**Rattus norvegicus RCC1-like G exchanging factor-like protein (Rcc1l)**

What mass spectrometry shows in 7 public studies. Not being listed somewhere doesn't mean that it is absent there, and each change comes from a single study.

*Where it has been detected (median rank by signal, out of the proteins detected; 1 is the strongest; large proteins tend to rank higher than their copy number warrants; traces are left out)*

* cultured neuronal cells; rank 1100 of 6300 (1 study)
* heart; rank 2800 of 6400 (3 studies, 2700 to 4100)
* kidney; rank 3800 of 7600 (2 studies, 3700 to 3900)
* bone marrow mesenchymal stromal cells; rank 4100 of 7300 (1 study)
* INS-1E cells; rank 5600 of 10000 (1 study)

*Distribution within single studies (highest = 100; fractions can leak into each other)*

* fractions of INS-1E cells: membranes 100, nucleus 68, whole 46

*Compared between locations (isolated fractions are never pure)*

* membrane fraction vs total lysate [Rattus norvegicus INS-1E cells]: 1.8x higher (n=3)